Mus musculus Armc1, Armadillo repeat-containing protein 1 [Q9D7A8]

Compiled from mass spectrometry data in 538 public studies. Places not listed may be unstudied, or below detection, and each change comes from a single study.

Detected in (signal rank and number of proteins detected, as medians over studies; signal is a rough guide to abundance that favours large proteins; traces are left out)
  mini-oocytes: #420 of 6000 (1 study)
  primary neurons: #770 of 9200 (1 study)
  Hepa 1-6 cells: #770 of 6100 (2 studies, 450 to 1100)
  full-grown oocytes: #730 of 3800 (2 studies, 280 to 1200)
  dentate gyrus: #850 of 3800 (2 studies, 560 to 1100)
  cortex: #1000 of 5400 (2 studies, 730 to 1300)
  cultured hippocampal neurons: #950 of 4400 (1 study)
  germinal vesicle oocytes: #940 of 3800 (2 studies, 920 to 970)
  small cell lung cancer cells: #1200 of 5700 (1 study)
  intestinal epithelial cells: #1400 of 7300 (1 study)
  cerebellum: #1200 of 5500 (9 studies, middle half 1200 to 1700)
  CGR8 cells: #1300 of 6000 (1 study)
  kidney tubules: #1400 of 6100 (2 studies, 1100 to 1600)
  frontal cortex: #1300 of 5400 (2 studies)
  striatum: #1400 of 5700 (7 studies, 1100 to 2900)
  right ventricle: #1300 of 4900 (3 studies, 1200 to 1900)
  forebrain excitatory neurons: #1300 of 4700 (1 study)
  heart left ventricle: #1200 of 4200 (5 studies, 610 to 1900)
  oocytes and preimplantation embryos: #1000 of 2600 (1 study)
  late 2-cell embryo: #1400 of 5200 (2 studies, 1300 to 1500)
  brown adipose tissue: #1300 of 4700 (8 studies, middle half 1200 to 1500)
  primary myoblasts: #1500 of 6000 (1 study)
  late 1-cell embryo: #1400 of 5200 (2 studies, 1400 to 1500)
  left ventricle: #1400 of 4800 (5 studies, 990 to 1900)
  hippocampal neurons: #1700 of 7300 (2 studies, 1700 to 1800)
  MII oocytes: #1500 of 5200 (3 studies, 1200 to 1500)
  mixed forebrain culture: #1200 of 3300 (1 study)
  oocytes: #1100 of 2800 (6 studies, 350 to 1900)
  small intestine epithelium: #1500 of 4900 (1 study)
  corpus callosum: #1600 of 5100 (2 studies, 890 to 2200)
  mast cells: #1800 of 6600 (1 study)
  neuroblastoma tumor: #2000 of 8200 (2 studies, 1900 to 2100)
  pancreas: #1900 of 7400 (2 studies, 1400 to 2400)
  4-cell embryo: #1000 of 2000 (3 studies, 890 to 1500)
  brain: #1700 of 5500 (38 studies, middle half 1500 to 2000)
  olfactory bulb: #1400 of 3600 (3 studies, 1300 to 1400)
  J774A.1 cells: #1700 of 5900 (1 study)
  soleus muscle: #1600 of 4800 (5 studies, 1500 to 2200)
  splenic red pulp macrophages: #1900 of 6400 (1 study)
  adipose tissue: #1900 of 6500 (1 study)
  mammary xenograft tumor (Homo sapiens with Mus musculus): #2100 of 8100 (1 study)
  cerebral cortex: #1900 of 6500 (10 studies, middle half 1600 to 2100)
  iKras PDAC cells: #1700 of 5100 (1 study)
  metaphase II oocytes: #970 of 1600 (1 study)
  heart: #1500 of 3800 (28 studies, middle half 1200 to 1700)
  8-cell embryo: #1200 of 2400 (3 studies, 920 to 1500)
  thalamus: #2300 of 8800 (1 study)
  hippocampus: #1600 of 4500 (37 studies, middle half 1400 to 1900)
  glomeruli: #2400 of 9700 (1 study)
  hypothalamus: #2000 of 6700 (4 studies, 1300 to 2400)
  morula: #1400 of 3300 (3 studies, 1100 to 1700)
  2-cell embryo: #1100 of 1800 (2 studies, 880 to 1300)
  immortalized bone marrow-derived macrophages: #1700 of 4400 (5 studies, 1400 to 2200)
  cardiomyocytes: #1900 of 5800 (2 studies, 1400 to 2400)
  brainstem: #1800 of 5000 (2 studies, 1600 to 2000)
  nucleus accumbens: #1900 of 5400 (1 study)
  spinal cord neural stem cells: #1900 of 5400 (1 study)
  RAW264.7 cells: #1800 of 4900 (3 studies, 1700 to 3300)
  hepatoma cells: #2400 of 8600 (1 study)
  blastocyst: #1700 of 4300 (4 studies, 1300 to 1900)
  immortalized macrophages: #1900 of 4900 (1 study)
  stomach: #2300 of 7700 (3 studies, 2100 to 3800)
  prefrontal cortex: #2000 of 5600 (4 studies, 1700 to 2700)
  heart infarct border zone: #1500 of 2900 (1 study)
  pluripotent stem cells: #2300 of 7000 (1 study)
  cortico-hippocampal neurons: #1700 of 3800 (1 study)
  dorsal root ganglion: #2400 of 7900 (3 studies, 2300 to 2600)
  aorta: #1800 of 4400 (3 studies, 1600 to 2200)
  hematopoietic progenitor cells: #2200 of 6600 (1 study)
  left atrium: #2000 of 5300 (2 studies, 1500 to 2500)
  type II pneumocytes: #1100 of 1600 (1 study)
  macrophages: #2100 of 5500 (2 studies, 1400 to 2700)
  pancreatic islets: #2600 of 8400 (3 studies, 2200 to 2600)
  Purkinje cells: #1400 of 2600 (1 study)
  B16-F10 cells: #2400 of 7400 (1 study)
  cultured microglia: #2400 of 7000 (1 study)
  embryonic cerebral cortex: #2200 of 6200 (2 studies, 2000 to 2400)
  retinal progenitor cells: #1900 of 4700 (1 study)
  ventral tegmental area: #1600 of 3200 (1 study)
  kidney: #2000 of 5200 (24 studies, middle half 1600 to 2600)
  1-cell embryo: #1300 of 2000 (2 studies, 860 to 1700)
  BMA3.1A7 cells: #2100 of 5500 (1 study)
  liver: #2000 of 5100 (75 studies, middle half 1600 to 2300)
  quadriceps muscle: #2000 of 4700 (2 studies, 1900 to 2000)
  primary hepatocytes: #2000 of 4900 (2 studies, 1900 to 2200)
  gastruloids: #2100 of 5000 (1 study)
  right atrium: #2200 of 5500 (2 studies, 1600 to 2700)
  cortical neurons (Mus musculus with West Nile virus): #2000 of 4800 (1 study)
  pancreatic cancer organoids: #2100 of 5100 (1 study)
  muscle: #1800 of 3500 (1 study)
  tenocytes: #2300 of 6200 (1 study)
  colon: #2600 of 7500 (5 studies, 1900 to 3600)
  glomerulus: #2400 of 6100 (3 studies, 1700 to 2700)
  brain endothelial cells: #2300 of 5500 (3 studies, 2100 to 2400)
  gastrocnemius muscle: #1900 of 4100 (3 studies, 1500 to 2300)
  mIMCD-3 cells: #2200 of 5100 (2 studies, 2000 to 2300)
  blood progenitor cells: #2800 of 8300 (1 study)
  thoracic aorta: #2700 of 7900 (1 study)
  diaphragm: #2400 of 6100 (1 study)
  triceps brachii muscle: #1400 of 2000 (1 study)
  cardiac outflow tract: #2500 of 6200 (1 study)
  spleen: #2800 of 8100 (7 studies, 1800 to 4900)
  epididymal white adipose tissue: #2400 of 6200 (3 studies, 2400 to 3300)
  gastric epithelial cells: #2100 of 4400 (1 study)
  spinal cord stem cell cultures: #2200 of 4900 (1 study)
  hepatocytes: #2000 of 3900 (5 studies, 1200 to 2900)
  thymus: #2800 of 7900 (2 studies, 2700 to 3000)
  granulosa cells: #1800 of 3200 (1 study)
  Th17 cells: #2500 of 6000 (1 study)
  skeletal muscle: #2000 of 3800 (7 studies, 1600 to 3200)
  peritoneal macrophages: #2700 of 6800 (1 study)
  astrocytes: #2700 of 6800 (2 studies, 1900 to 3500)
  activated B cells: #2900 of 7800 (2 studies, 2400 to 3400)
  kidney medullary cells: #2100 of 4200 (1 study)
  gonadal white adipocytes: #2800 of 7600 (1 study)
  ML-1 cells: #2800 of 7100 (1 study)
  tibialis anterior muscle: #1800 of 3000 (1 study)
  podocytes: #2800 of 7400 (1 study)
  superior mesenteric artery: #1600 of 2400 (1 study)
  intestine: #2900 of 7600 (3 studies, 2700 to 3900)
  colon epithelium (Mus musculus with Citrobacter rodentium): #2600 of 6300 (1 study)
  retina: #2600 of 6100 (5 studies, 1400 to 3600)
  sciatic nerve: #2700 of 6400 (5 studies, 1600 to 3200)
  testis: #3000 of 7800 (4 studies, 1600 to 4300)
  pelvis: #2700 of 6100 (1 study)
  CD8+ T cells: #2800 of 6700 (11 studies, middle half 2700 to 3800)
  GT1-7 cells: #2100 of 3700 (1 study)
  C2C12 myotubes: #2500 of 5300 (2 studies, 2400 to 2700)
  subcutaneous adipose tissue: #3200 of 8700 (1 study)
  embryo: #2600 of 5400 (2 studies, 2100 to 3000)
  rectus femoris muscle: #1800 of 2700 (1 study)
  NIH-3T3 cells: #2700 of 5800 (4 studies, 2300 to 3100)
  cortical neurons: #2500 of 5200 (8 studies, middle half 2000 to 3000)
  Pfa1 embryonic fibroblasts: #1800 of 2800 (1 study)
  large intestine: #3000 of 7300 (1 study)
  peritoneal mast cells: #2400 of 4700 (1 study)
  spinal cord: #2100 of 3400 (4 studies, 1600 to 2300)
  neural retina: #2800 of 6200 (2 studies)
  ovary: #3000 of 6900 (2 studies, 2900 to 3000)
  MIN6 cells: #3300 of 8300 (1 study)
  embryonic fibroblasts: #2900 of 6400 (19 studies, middle half 2000 to 3600)
  kidney glomerulus: #3400 of 8800 (1 study)
  femur: #2800 of 6200 (1 study)
  activated splenocytes: #2600 of 5000 (1 study)
  BV-2 cells: #3000 of 7100 (2 studies, 2200 to 3800)
  naive CD4+ T cells: #2000 of 3100 (1 study)
  inhibitory forebrain neurons: #2200 of 3800 (1 study)
  gonadal adipose tissue: #2900 of 6400 (1 study)
  hippocampal CA pyramidal cell layer: #2300 of 3800 (1 study)
  pancreatic cancer cells: #3100 of 7100 (1 study)
  Th2 cells: #3100 of 7200 (2 studies, 2700 to 3500)
  forearm bone: #3000 of 6400 (1 study)
  E0771 cells: #2900 of 6000 (1 study)
  colon (Mus musculus with Citrobacter rodentium): #2600 of 4700 (1 study)
  marginal zone B cells: #2600 of 4900 (1 study)
  fibroblasts: #3000 of 6400 (2 studies, 2400 to 3600)
  splenic marginal zone B cells: #2600 of 4900 (1 study)
  T cells: #3100 of 6800 (2 studies, 2400 to 3800)
  circle of Willis: #2400 of 4000 (1 study)
  embryonic stem cells: #2700 of 5000 (22 studies, middle half 2300 to 3000)
  MutuDC cells: #3000 of 6400 (1 study)
  visceral adipose tissue: #3500 of 8700 (1 study)
  B16 cells: #2800 of 5600 (1 study)
  dentate gyrus granule cell layer: #2300 of 3700 (1 study)
  spinal cord macrophages: #3500 of 8400 (1 study)
  calvaria: #2600 of 4600 (1 study)
  spermatocytes: #3200 of 7000 (1 study)
  Neuro-2a cells: #3300 of 7200 (2 studies, 2900 to 3600)
  lung: #3100 of 6500 (12 studies, middle half 2000 to 3500)
  head: #2900 of 5800 (1 study)
  NCU10K cells: #2300 of 3600 (1 study)
  peritoneal exudate cells: #2700 of 4700 (1 study)
  spermatogonia: #3300 of 7300 (1 study)
  proximal colon: #3000 of 5900 (1 study)
  distal colon: #3100 of 6000 (1 study)
  colon epithelial cells: #3000 of 5800 (4 studies, 1700 to 4900)
  LM3 cells: #3000 of 5800 (1 study)
  bone marrow: #3500 of 7600 (2 studies, 2700 to 4300)
  Pfa1 cells: #2600 of 4100 (1 study)
  lung tumor: #2900 of 5000 (2 studies, 2800 to 2900)
  paw skin: #3400 of 6900 (2 studies, 2500 to 4300)
  CD4+ T cells: #3400 of 7100 (7 studies, 2200 to 3900)
  lung adenocarcinoma cells: #3000 of 5500 (1 study)
  cytotoxic T cells: #3400 of 6700 (4 studies, 2900 to 3600)
  T-cell blasts: #2700 of 4100 (1 study)
  natural killer cells: #2800 of 4600 (2 studies, 2500 to 3200)
  lung fibroblasts: #3500 of 7100 (1 study)
  blood myeloid cells: #3300 of 6000 (1 study)
  C2C12 cells: #3300 of 6100 (2 studies, 3300 to 3400)
  bone marrow-derived macrophages: #3400 of 6200 (7 studies, 1600 to 4500)
  cortical cultures: #2800 of 4200 (1 study)
  Paneth cells (Mus musculus with Salmonella enterica): #2900 of 4600 (1 study)
  liver-recruited macrophages: #2900 of 4600 (1 study)
  neural stem cells: #3500 of 6500 (2 studies, 2400 to 4600)
  MH22a cells: #3400 of 6300 (1 study)
  IMG microglial cells: #3800 of 7700 (2 studies, 3400 to 4300)
  muscle stem cells: #3300 of 5900 (2 studies, 3100 to 3600)
  round spermatids: #3700 of 7000 (1 study)
  liver endothelial cells: #2800 of 4100 (1 study)
  posterior presomitic mesoderm: #3800 of 7400 (1 study)
  cortical cultures (Mus musculus with Human alphaherpesvirus 1): #2800 of 4100 (1 study)
  small intestine: #3500 of 6000 (2 studies, 3300 to 3600)
  preMegE bone marrow progenitors: #2900 of 4200 (1 study)
  B cells: #3700 of 6800 (2 studies, 3400 to 4000)
  LLC cells: #3300 of 5500 (1 study)
  anterior presomitic mesoderm: #3900 of 7500 (1 study)
  ileum: #3500 of 6100 (1 study)
  Paneth cells: #3100 of 4600 (1 study)
  spleen B cells: #3500 of 5900 (2 studies, 3300 to 3600)
  preCFU-E bone marrow progenitors: #3100 of 4400 (1 study)
  microglia: #3800 of 6700 (6 studies, 2300 to 4300)
  forebrain: #4100 of 7600 (1 study)
  AML cells: #3500 of 5600 (1 study)
  embryo head: #4100 of 7400 (1 study)
  liver sinusoidal endothelial cells: #3800 of 6500 (1 study)
  calvarial osteoblasts: #3300 of 4800 (1 study)
  Ba/F3 cells: #3500 of 5300 (2 studies, 3400 to 3700)
  subcutaneous white adipose tissue: #3800 of 6100 (3 studies, 3000 to 3900)
  lymph node T cells: #4100 of 7000 (1 study)
  neocortex: #3600 of 5100 (1 study)
  somites: #4300 of 7500 (1 study)
  NSC-34 cells: #4000 of 6300 (1 study)
  N9 microglia: #4400 of 6300 (1 study)

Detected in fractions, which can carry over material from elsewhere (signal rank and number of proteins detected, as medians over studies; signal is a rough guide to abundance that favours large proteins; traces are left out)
  brain, mitochondria: #340 of 1900 (1 study)
  heart, membranes: #630 of 3800 (2 studies, 350 to 910)
  brown adipocytes, mitochondria: #590 of 3200 (1 study)
  heart, mitochondria: #550 of 2400 (2 studies, 290 to 820)
  heart, decellularized extracellular matrix: #640 of 2600 (1 study)
  cortical neuron neurites, neurites: #950 of 4500 (1 study)
  bone marrow, membranes: #1300 of 8500 (1 study)
  hippocampus, synaptosomes: #1000 of 4900 (4 studies, 530 to 1200)
  cerebral cortex, synaptosomes: #1200 of 6400 (2 studies, 1100 to 1300)
  hippocampus, P2 membrane fraction: #800 of 2900 (1 study)
  cortical neuron soma, soma: #1100 of 5800 (1 study)
  brown adipose tissue, mitochondria: #1000 of 4300 (1 study)
  embryonic stem cells, nucleus: #1600 of 6700 (1 study)
  cerebral cortex, cytosol: #1900 of 8200 (1 study)
  small intestinal epithelial cells, membranes: #1700 of 6400 (1 study)
  gonadal white adipocytes, culture medium: #1800 of 6900 (1 study)
  cerebral cortex, synaptoneurosomes: #2100 of 8600 (1 study)
  liver, cytoplasm: #1900 of 6600 (1 study)
  kidney, nuclear extract: #2000 of 7200 (1 study)
  hippocampus, cytosol: #2100 of 7800 (1 study)

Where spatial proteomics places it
  mitochondrion: cortical neurons, primary neurons, E14TG2a cells

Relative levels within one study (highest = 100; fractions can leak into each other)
  cultured microglia 100, microglia 36, BV-2 cells 36
  brain 100, kidney 77, heart 73, liver 67, down to small intestine 25
  dorsal spinal cord 100, dorsal root ganglion 34, sciatic nerve 21, paw skin 12
  fractions of 4T1 cells: 2800 g pellet 100, large extracellular vesicles 34, blebbisomes 33, small extracellular vesicles 15, down to motile vesicles 4

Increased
  primary B cells from mouse lymph nodes, activated in culture; LPS + IL-4 stimulation vs naive: 1.8-fold (n=3)
  splenic CD23+ B cells from mice, purified and stimulated in vitro; TLR9 ligand added vs none, in wild-type B cells stimulated with anti-IgM and anti-CD40: 1.3-fold (n=4)
  brain of C57BL/6J mice; 4 weeks vs 1 week of age: 1.6-fold (n=9)
  CD8+ T cells from wild-type mice; CD3/CD28 stimulation for 48 h vs not stimulated, Foxk1 knockout: 1.6-fold (n=4)
  cultured mouse cells with mutant ZNG1 vs cultured mouse cells with wild-type ZNG1; ZNG1 mutant vs wild type, both with Beng50: 1.8-fold (n=4)
  mouse E14Tg2a embryonic stem cells; CHIR99021 only (PD0325901 withdrawn) for 1 day vs 2iL: 1.9-fold (n=3)
  kidney of C57BL/6J mice; 4 weeks vs 1 week of age: 2-fold (n=10)
  mitochondria isolated from liver of adult C3H/HeJ mice; DEN-induced tumor vs saline-treated liver: 2.3-fold (n=8)
  neocortex lysate of CD-1 mice; P0 vs E17: 1.6-fold (n=3)
  primary hepatocytes isolated from liver of adult male C57BL/6NTac mice and 2D-cultured vs liver of adult male C57BL/6NTac mice; 24 h 2D culture of primary hepatocytes vs whole liver: 5.8-fold (n=8)
  subcutaneous white adipose tissue of male C57BL/6J mice; cold (5 °C) vs thermoneutral (30 °C), 3 weeks: 2-fold (n=5)
  white adipose tissue of mice; 5% protein vs 20% protein diet, both high-carbohydrate, wild type: 1.7-fold (n=4)

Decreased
  mouse brain endothelial bEnd.3 cells; 5 uM corticosterone (24 h) vs medium control: quantified only in medium control (n=5)
  blastocysts from C57BL/6J female x PWK/PhJ male mice, cultured in vitro from 8-cell embryos vs full-grown oocytes of C57BL/6J female mice; blastocyst vs full-grown oocyte: 2-fold (n=2)
  EpCAM+ colonic epithelial cells sorted from distal colon of C57BL/6 mice; wild-type C. rodentium-attached cells (6 dpi) vs uninfected: 2.3-fold (n=3)
  EpCAM+ colonic epithelial cells sorted from distal colon of C57BL/6 mice; CRM12 C. rodentium-attached cells (6 dpi) vs uninfected: 1.8-fold (n=3)
  EpCAM+ colonic epithelial cells sorted from distal colon of C57BL/6 mice; C. rodentium-attached vs non-attached cells, wild-type infection at 6 dpi: 1.6-fold (n=3)
  in vitro activated cytotoxic T lymphocytes from mouse, maintained in IL-2; Usp30 knockout vs wild type, both restimulated with anti-CD3 for 4.5 h: 1.6-fold (n=4)
  in vitro activated cytotoxic T lymphocytes from mouse, maintained in IL-2; Usp30 knockout vs wild type, both restimulated with anti-CD3 for 4.5 h plus cycloheximide: 1.9-fold (n=4)
  medium conditioned for 24 h by gonadal white adipose tissue adipocytes from high-fat-diet-fed mice; medium from Atg7 knockout adipocytes vs medium from wild type adipocytes, both on high-fat diet: 1.6-fold (n=4)
  NP-40 soluble fraction of left ventricles of 14-17 week old mice; Rbm20 R636Q knock-in vs wild type: 1.6-fold (n=6)
  left ventricular heart tissue of mice with cardiomyocyte-selective Rhot1/2 deletion or controls; cardiomyocyte Rhot1/2 knockout vs control, at 4 weeks of age: 1.6-fold (n=6)
  immortalized mouse macrophages with CRISPR MARCKS knockout; LPS (24 h) vs untreated, in MARCKS knockout cells: 1.5-fold (n=3)
  kidney of adult mice; unilateral ureteral obstruction vs sham operation: quantified only in Sham (n=5)
  liver of male C57BL/6 mice; CCl4 vs olive oil control: 1.4-fold (n=3)
  oocyte-like cells (mini-oocytes) induced in culture from mouse embryonic stem cells vs fully grown oocytes collected from ovaries of mice; 4F mini-oocytes (day 21) vs in vivo fully grown oocytes: 2-fold (n=3)
  oocyte-like cells (mini-oocytes) induced in culture from mouse embryonic stem cells vs fully grown oocytes collected from ovaries of mice; 8F mini-oocytes (day 21) vs in vivo fully grown oocytes: 1.8-fold (n=3)
  superior mesenteric artery of 14-week-old mice; smooth muscle-specific LRP1 knockout vs wild type: quantified only in wild type (n=4)
  testes of adult mice; Mov10l1 conditional knockout vs littermate control: 11-fold (n=5)

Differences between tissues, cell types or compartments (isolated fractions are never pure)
  Mus musculus; brain capillary fraction vs whole brain lysate: 2-fold lower (n=4)
  Mus musculus; isolated brain endothelial cells vs full brain tissue: 2.8-fold lower (n=4)
  Mus musculus; dorsal spinal cord vs dorsal root ganglia: 3-fold higher (n=6)
  FACS-sorted cells from mouse embryonic stem cell-derived gastruloids; RFP-positive vs reporter-negative cells: 1.5-fold lower (n=3)
  Mus musculus nuclear extract; lung vs liver, ZT10: 1.9-fold lower (n=3)

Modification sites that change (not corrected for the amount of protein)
  S4 phosphorylation (Q9D7A8): ULK1/ULK2 double knockout mouse embryonic fibroblasts; human ULK1 re-expression vs vector control, both starved in HBSS: 11-fold higher (n=5)
  S6 phosphorylation (Q9D7A8): mouse 3T3-L1 adipocytes differentiated in culture; dexamethasone vs untreated, both unstimulated: 4.6-fold higher (n=4)
  T7 phosphorylation (Q9D7A8): mouse 3T3-L1 adipocytes differentiated in culture; dexamethasone vs untreated, both unstimulated: 5.4-fold higher (n=4)
  T7 phosphorylation (Q9D7A8): mouse 3T3-L1 adipocytes differentiated in culture; antimycin A vs untreated, both unstimulated: 8-fold higher (n=4)